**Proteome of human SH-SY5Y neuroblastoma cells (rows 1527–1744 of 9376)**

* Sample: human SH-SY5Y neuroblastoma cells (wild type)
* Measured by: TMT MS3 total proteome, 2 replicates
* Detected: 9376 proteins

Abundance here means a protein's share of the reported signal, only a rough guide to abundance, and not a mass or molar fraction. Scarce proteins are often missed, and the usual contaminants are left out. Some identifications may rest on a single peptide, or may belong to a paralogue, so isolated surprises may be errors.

| gene | protein name | share (%) | detected in |
| --- | --- | --- | --- |
| MICAL3 | [F-actin]-monooxygenase MICAL3 | 0.019 | 2/2 |
| DTYMK | Thymidylate kinase | 0.019 | 2/2 |
| GRHPR | Glyoxylate reductase/hydroxypyruvate reductase | 0.019 | 2/2 |
| STAG2 | Cohesin subunit SA-2 | 0.019 | 2/2 |
| GSE1 | Genetic suppressor element 1 | 0.019 | 2/2 |
| LZIC | Protein LZIC | 0.019 | 2/2 |
| CLIC4 | Chloride intracellular channel protein 4 | 0.019 | 2/2 |
| OXSR1 | Serine/threonine-protein kinase OSR1 | 0.019 | 2/2 |
| GBF1 | Golgi-specific brefeldin A-resistance guanine nucleotide exchange factor 1 | 0.019 | 2/2 |
| FMNL2 | Formin-like protein 2 | 0.019 | 2/2 |
| PYCR1 | Pyrroline-5-carboxylate reductase 1, mitochondrial | 0.019 | 2/2 |
| ELMOD2 | ELMO domain-containing protein 2 | 0.019 | 2/2 |
| AFDN | Afadin | 0.019 | 2/2 |
| KCTD15 | BTB/POZ domain-containing protein KCTD15 | 0.019 | 2/2 |
| GLYR1 | Cytokine-like nuclear factor N-PAC | 0.019 | 2/2 |
| MAP2K2 | Dual specificity mitogen-activated protein kinase kinase 2 | 0.019 | 2/2 |
| MCCC2 | Methylcrotonoyl-CoA carboxylase beta chain, mitochondrial | 0.019 | 2/2 |
| CHMP1B | Charged multivesicular body protein 1b | 0.019 | 2/2 |
| PPIG | Peptidyl-prolyl cis-trans isomerase G | 0.019 | 2/2 |
| SLC25A1 | Tricarboxylate transport protein, mitochondrial | 0.019 | 2/2 |
| EIF3D | Eukaryotic translation initiation factor 3 subunit D | 0.019 | 2/2 |
| ZC3H14 | Zinc finger CCCH domain-containing protein 14 | 0.019 | 2/2 |
| CWC15 | Spliceosome-associated protein CWC15 homolog | 0.019 | 2/2 |
| QPRT | Nicotinate-nucleotide pyrophosphorylase [carboxylating] | 0.019 | 2/2 |
| CEP290 | Centrosomal protein of 290 kDa | 0.019 | 2/2 |
| USP10 | Ubiquitin carboxyl-terminal hydrolase 10 | 0.019 | 2/2 |
| ZRANB2 | Zinc finger Ran-binding domain-containing protein 2 | 0.019 | 2/2 |
| FKBP7 | Peptidyl-prolyl cis-trans isomerase FKBP7 | 0.019 | 2/2 |
| GABARAPL2 | Gamma-aminobutyric acid receptor-associated protein-like 2 | 0.019 | 2/2 |
| UGDH | UDP-glucose 6-dehydrogenase | 0.019 | 2/2 |
| LYPLA2 | Acyl-protein thioesterase 2 | 0.019 | 2/2 |
| NFIB | Nuclear factor 1 B-type | 0.019 | 2/2 |
| RHOC | Rho-related GTP-binding protein RhoC | 0.019 | 2/2 |
| MANF | Mesencephalic astrocyte-derived neurotrophic factor | 0.019 | 2/2 |
| TERF2IP | Telomeric repeat-binding factor 2-interacting protein 1 | 0.019 | 2/2 |
| CNBP | CCHC-type zinc finger nucleic acid binding protein | 0.019 | 2/2 |
| PCBP2 | Poly(rC)-binding protein 2 | 0.019 | 2/2 |
| EXOC5 | Exocyst complex component 5 | 0.019 | 2/2 |
| CROCC | Rootletin | 0.019 | 2/2 |
| NEMF | Ribosome quality control complex subunit NEMF | 0.019 | 2/2 |
| NMD3 | 60S ribosomal export protein NMD3 | 0.019 | 2/2 |
| MAOA | Amine oxidase [flavin-containing] A | 0.019 | 2/2 |
| ADD1 | Alpha-adducin | 0.019 | 2/2 |
| CPSF3 | Cleavage and polyadenylation specificity factor subunit 3 | 0.019 | 2/2 |
| GPX4 | Phospholipid hydroperoxide glutathione peroxidase GPX4 | 0.019 | 2/2 |
| CLGN | Calmegin | 0.019 | 2/2 |
| BTAF1 | TATA-binding protein-associated factor 172 | 0.019 | 2/2 |
| AKR1A1 | Aldo-keto reductase family 1 member A1 | 0.019 | 2/2 |
| RANBP3 | Ran-binding protein 3 | 0.019 | 2/2 |
| ABI2 | Abl interactor 2 | 0.019 | 2/2 |
| ELP1 | Elongator complex protein 1 | 0.019 | 2/2 |
| CPT1A | Carnitine O-palmitoyltransferase 1, liver isoform | 0.019 | 2/2 |
| GNL1 | Guanine nucleotide-binding protein-like 1 | 0.019 | 2/2 |
| SMC6 | Structural maintenance of chromosomes protein 6 | 0.019 | 2/2 |
| UBFD1 | Ubiquitin domain-containing protein UBFD1 | 0.019 | 2/2 |
| TRA2B | Transformer-2 protein homolog beta | 0.019 | 2/2 |
| MPHOSPH8 | M-phase phosphoprotein 8 | 0.019 | 2/2 |
| ARF1 | ADP-ribosylation factor 1 | 0.019 | 2/2 |
| CPPED1 | Serine/threonine-protein phosphatase CPPED1 | 0.019 | 2/2 |
| PSMB7 | Proteasome subunit beta type-7 | 0.019 | 2/2 |
| TSPYL5 | Testis-specific Y-encoded-like protein 5 | 0.019 | 2/2 |
| POR | NADPH--cytochrome P450 reductase | 0.019 | 2/2 |
| SAR1A | Small COPII coat GTPase SAR1A | 0.019 | 2/2 |
| NAV1 | Neuron navigator 1 | 0.019 | 2/2 |
| UTP25 | U3 small nucleolar RNA-associated protein 25 homolog | 0.019 | 2/2 |
| NOL9 | Polynucleotide 5'-hydroxyl-kinase NOL9 | 0.019 | 2/2 |
| PMPCB | Mitochondrial-processing peptidase subunit beta | 0.019 | 2/2 |
| CHMP1A | Charged multivesicular body protein 1a | 0.019 | 2/2 |
| AIP | AH receptor-interacting protein | 0.019 | 2/2 |
| DHX38 | Pre-mRNA-splicing factor ATP-dependent RNA helicase PRP16 | 0.019 | 2/2 |
| PMPCA | Mitochondrial-processing peptidase subunit alpha | 0.019 | 2/2 |
| ESD | S-formylglutathione hydrolase | 0.018 | 2/2 |
| STT3A | Dolichyl-diphosphooligosaccharide--protein glycosyltransferase subunit STT3A | 0.018 | 2/2 |
| ATM | Serine-protein kinase ATM | 0.018 | 2/2 |
| ATAD1 | Outer mitochondrial transmembrane helix translocase | 0.018 | 2/2 |
| ACBD3 | Golgi resident protein GCP60 | 0.018 | 2/2 |
| OCRL | Inositol polyphosphate 5-phosphatase OCRL | 0.018 | 2/2 |
| DDX56 | Probable ATP-dependent RNA helicase DDX56 | 0.018 | 2/2 |
| TOMM34 | Mitochondrial import receptor subunit TOM34 | 0.018 | 2/2 |
| CLPX | ATP-dependent clpX-like chaperone, mitochondrial | 0.018 | 2/2 |
| CPSF6 | Cleavage and polyadenylation specificity factor subunit 6 | 0.018 | 2/2 |
| MYO5A | Unconventional myosin-Va | 0.018 | 2/2 |
| ALDH9A1 | 4-trimethylaminobutyraldehyde dehydrogenase | 0.018 | 2/2 |
| AKAP8 | A-kinase anchor protein 8 | 0.018 | 2/2 |
| VPS33B | Vacuolar protein sorting-associated protein 33B | 0.018 | 2/2 |
| HMGN3 | High mobility group nucleosome-binding domain-containing protein 3 | 0.018 | 2/2 |
| NAPG | Gamma-soluble NSF attachment protein | 0.018 | 2/2 |
| PLOD3 | Multifunctional procollagen lysine hydroxylase and glycosyltransferase LH3 | 0.018 | 2/2 |
| RPL35 | Large ribosomal subunit protein uL29 | 0.018 | 2/2 |
| HMGN1 | Non-histone chromosomal protein HMG-14 | 0.018 | 2/2 |
| UNC45A | Protein unc-45 homolog A | 0.018 | 2/2 |
| RPL28 | Large ribosomal subunit protein eL28 | 0.018 | 2/2 |
| ARHGEF1 | Rho guanine nucleotide exchange factor 1 | 0.018 | 2/2 |
| FMR1 | Fragile X messenger ribonucleoprotein 1 | 0.018 | 2/2 |
| HELLS | Lymphoid-specific helicase | 0.018 | 2/2 |
| TRNT1 | CCA tRNA nucleotidyltransferase 1, mitochondrial | 0.018 | 2/2 |
| NDUFAB1 | Acyl carrier protein, mitochondrial | 0.018 | 2/2 |
| CKMT1A | Creatine kinase U-type, mitochondrial | 0.018 | 2/2 |
| RPN2 | Dolichyl-diphosphooligosaccharide--protein glycosyltransferase subunit 2 | 0.018 | 2/2 |
| UBXN1 | UBX domain-containing protein 1 | 0.018 | 2/2 |
| ARPC1B | Actin-related protein 2/3 complex subunit 1B | 0.018 | 2/2 |
| ARPC3 | Actin-related protein 2/3 complex subunit 3 | 0.018 | 2/2 |
| RPL38 | Large ribosomal subunit protein eL38 | 0.018 | 2/2 |
| PNP | Purine nucleoside phosphorylase | 0.018 | 2/2 |
| PRKAR2B | cAMP-dependent protein kinase type II-beta regulatory subunit | 0.018 | 2/2 |
| SF3B6 | Splicing factor 3B subunit 6 | 0.018 | 2/2 |
| CNOT3 | CCR4-NOT transcription complex subunit 3 | 0.018 | 2/2 |
| LGALSL | Galectin-related protein | 0.018 | 2/2 |
| RFC5 | Replication factor C subunit 5 | 0.018 | 2/2 |
| LRRFIP1 | Leucine-rich repeat flightless-interacting protein 1 | 0.018 | 2/2 |
| VAPB | Vesicle-associated membrane protein-associated protein B/C | 0.018 | 2/2 |
| KIN | DNA/RNA-binding protein KIN17 | 0.018 | 2/2 |
| ERLIN1 | Erlin-1 | 0.018 | 2/2 |
| PSMF1 | Proteasome inhibitor PI31 subunit | 0.018 | 2/2 |
| NKRF | NF-kappa-B-repressing factor | 0.018 | 2/2 |
| ERGIC1 | Endoplasmic reticulum-Golgi intermediate compartment protein 1 | 0.018 | 2/2 |
| CDC73 | Parafibromin | 0.018 | 2/2 |
| MORC3 | MORC family CW-type zinc finger protein 3 | 0.018 | 2/2 |
| TASOR | Protein TASOR | 0.018 | 2/2 |
| TRIP13 | Pachytene checkpoint protein 2 homolog | 0.018 | 2/2 |
| MRPL48 | Large ribosomal subunit protein mL48 | 0.018 | 2/2 |
| YBX3 | Y-box-binding protein 3 | 0.018 | 2/2 |
| CSTB | Cystatin-B | 0.018 | 2/2 |
| MRI1 | Methylthioribose-1-phosphate isomerase | 0.018 | 2/2 |
| TUBGCP3 | Gamma-tubulin complex component 3 | 0.018 | 2/2 |
| PSMB2 | Proteasome subunit beta type-2 | 0.018 | 2/2 |
| LNPK | Endoplasmic reticulum junction formation protein lunapark | 0.018 | 2/2 |
| MFN2 | Mitofusin-2 | 0.018 | 2/2 |
| DHX57 | Putative ATP-dependent RNA helicase DHX57 | 0.018 | 2/2 |
| PNO1 | RNA-binding protein PNO1 | 0.018 | 2/2 |
| CCDC12 | Coiled-coil domain-containing protein 12 | 0.018 | 2/2 |
| STK39 | STE20/SPS1-related proline-alanine-rich protein kinase | 0.018 | 2/2 |
| ARGLU1 | Arginine and glutamate-rich protein 1 | 0.018 | 2/2 |
| EEA1 | Early endosome antigen 1 | 0.018 | 2/2 |
| SCYL2 | SCY1-like protein 2 | 0.018 | 2/2 |
| CBX8 | Chromobox protein homolog 8 | 0.018 | 2/2 |
| SF3A2 | Splicing factor 3A subunit 2 | 0.018 | 2/2 |
| ZMYM2 | Zinc finger MYM-type protein 2 | 0.018 | 2/2 |
| PRPF38B | Pre-mRNA-splicing factor 38B | 0.018 | 2/2 |
| USP24 | Ubiquitin carboxyl-terminal hydrolase 24 | 0.018 | 2/2 |
| RGSL1 | Regulator of G-protein signaling protein-like | 0.018 | 1/2 |
| FAM107B | Protein FAM107B | 0.018 | 2/2 |
| SEC23IP | SEC23-interacting protein | 0.018 | 2/2 |
| RAD21 | Double-strand-break repair protein rad21 homolog | 0.018 | 2/2 |
| IDE | Insulin-degrading enzyme | 0.018 | 2/2 |
| TPD52L2 | Tumor protein D54 | 0.018 | 2/2 |
| USP8 | Ubiquitin carboxyl-terminal hydrolase 8 | 0.018 | 2/2 |
| POLR3D | DNA-directed RNA polymerase III subunit RPC4 | 0.018 | 2/2 |
| ARFGEF1 | Brefeldin A-inhibited guanine nucleotide-exchange protein 1 | 0.018 | 2/2 |
| TCEAL3 | Transcription elongation factor A protein-like 3 | 0.018 | 2/2 |
| VAT1L | Synaptic vesicle membrane protein VAT-1 homolog-like | 0.018 | 2/2 |
| MAPRE1 | Microtubule-associated protein RP/EB family member 1 | 0.018 | 2/2 |
| RAB3A | Ras-related protein Rab-3A | 0.018 | 2/2 |
| HSPA2 | Heat shock-related 70 kDa protein 2 | 0.018 | 2/2 |
| CLIP2 | CAP-Gly domain-containing linker protein 2 | 0.018 | 2/2 |
| SDE2 | Splicing regulator SDE2 | 0.018 | 2/2 |
| VWA8 | von Willebrand factor A domain-containing protein 8 | 0.018 | 2/2 |
| VTA1 | Vacuolar protein sorting-associated protein VTA1 homolog | 0.018 | 2/2 |
| FTO | Alpha-ketoglutarate-dependent dioxygenase FTO | 0.018 | 2/2 |
| TUBB | Tubulin beta chain | 0.017 | 2/2 |
| TMX3 | Protein disulfide-isomerase TMX3 | 0.017 | 2/2 |
| LZTFL1 | Leucine zipper transcription factor-like protein 1 | 0.017 | 2/2 |
| NUP188 | Nucleoporin NUP188 | 0.017 | 2/2 |
| PSMD5 | 26S proteasome non-ATPase regulatory subunit 5 | 0.017 | 2/2 |
| ARHGEF7 | Rho guanine nucleotide exchange factor 7 | 0.017 | 2/2 |
| EHBP1 | EH domain-binding protein 1 | 0.017 | 2/2 |
| G3BP1 | Ras GTPase-activating protein-binding protein 1 | 0.017 | 2/2 |
| GAR1 | H/ACA ribonucleoprotein complex subunit 1 | 0.017 | 2/2 |
| PFDN5 | Prefoldin subunit 5 | 0.017 | 2/2 |
| CCDC47 | PAT complex subunit CCDC47 | 0.017 | 2/2 |
| POLDIP3 | Polymerase delta-interacting protein 3 | 0.017 | 2/2 |
| DENR | Density-regulated protein | 0.017 | 2/2 |
| RPL34 | Large ribosomal subunit protein eL34 | 0.017 | 2/2 |
| TRIM33 | E3 ubiquitin-protein ligase TRIM33 | 0.017 | 2/2 |
| SFXN3 | Sideroflexin-3 | 0.017 | 2/2 |
| APRT | Adenine phosphoribosyltransferase | 0.017 | 2/2 |
| OAT | Ornithine aminotransferase, mitochondrial | 0.017 | 2/2 |
| NT5C | 5'(3')-deoxyribonucleotidase, cytosolic type | 0.017 | 2/2 |
| MFAP1 | Microfibrillar-associated protein 1 | 0.017 | 2/2 |
| FAM98B | Protein FAM98B | 0.017 | 2/2 |
| STAT1 | Signal transducer and activator of transcription 1-alpha/beta | 0.017 | 2/2 |
| TRIM2 | Tripartite motif-containing protein 2 | 0.017 | 2/2 |
| COX5B | Cytochrome c oxidase subunit 5B, mitochondrial | 0.017 | 2/2 |
| IRF2BP1 | Interferon regulatory factor 2-binding protein 1 | 0.017 | 2/2 |
| PTGES2 | Prostaglandin E synthase 2 | 0.017 | 2/2 |
| UBR7 | Putative E3 ubiquitin-protein ligase UBR7 | 0.017 | 2/2 |
| TKFC | Triokinase/FMN cyclase | 0.017 | 2/2 |
| OSBP | Oxysterol-binding protein 1 | 0.017 | 2/2 |
| MYO18A | Unconventional myosin-XVIIIa | 0.017 | 2/2 |
| ASPSCR1 | Tether containing UBX domain for GLUT4 | 0.017 | 2/2 |
| EIF2B2 | Translation initiation factor eIF2B subunit beta | 0.017 | 2/2 |
| NXF1 | Nuclear RNA export factor 1 | 0.017 | 2/2 |
| RPF2 | Ribosome production factor 2 homolog | 0.017 | 2/2 |
| RB1 | Retinoblastoma-associated protein | 0.017 | 2/2 |
| RPS6KA2 | Ribosomal protein S6 kinase alpha-2 | 0.017 | 2/2 |
| TRMT1L | tRNA (guanine(27)-N(2))-dimethyltransferase | 0.017 | 2/2 |
| EIF3H | Eukaryotic translation initiation factor 3 subunit H | 0.017 | 2/2 |
| DDX6 | Probable ATP-dependent RNA helicase DDX6 | 0.017 | 2/2 |
| RPL36 | Large ribosomal subunit protein eL36 | 0.017 | 2/2 |
| EXOC2 | Exocyst complex component 2 | 0.017 | 2/2 |
| AAMDC | Mth938 domain-containing protein | 0.017 | 2/2 |
| HECTD4 | Probable E3 ubiquitin-protein ligase HECTD4 | 0.017 | 2/2 |
| EWSR1 | RNA-binding protein EWS | 0.017 | 2/2 |
| FMNL3 | Formin-like protein 3 | 0.017 | 2/2 |
| KIF1B | Kinesin-like protein KIF1B | 0.017 | 2/2 |
| FAM114A2 | Protein FAM114A2 | 0.017 | 2/2 |
| XRCC1 | DNA repair protein XRCC1 | 0.017 | 2/2 |
| DHFR2 | Dihydrofolate reductase 2, mitochondrial | 0.017 | 2/2 |
| ATP5PO | ATP synthase peripheral stalk subunit OSCP, mitochondrial | 0.017 | 2/2 |
| AIDA | Axin interactor, dorsalization-associated protein | 0.017 | 2/2 |
| SMU1 | WD40 repeat-containing protein SMU1 | 0.017 | 2/2 |
| SLC25A10 | Mitochondrial dicarboxylate carrier | 0.017 | 2/2 |
| OCIAD2 | OCIA domain-containing protein 2 | 0.017 | 2/2 |
| RSBN1L | Lysine-specific demethylase RSBN1L | 0.017 | 2/2 |
| PALS2 | Protein PALS2 | 0.017 | 2/2 |
| MGME1 | Mitochondrial genome maintenance exonuclease 1 | 0.017 | 2/2 |
| THUMPD3 | tRNA (guanine(6)-N(2))-methyltransferase THUMP3 | 0.017 | 2/2 |
| SUDS3 | Sin3 histone deacetylase corepressor complex component SDS3 | 0.017 | 2/2 |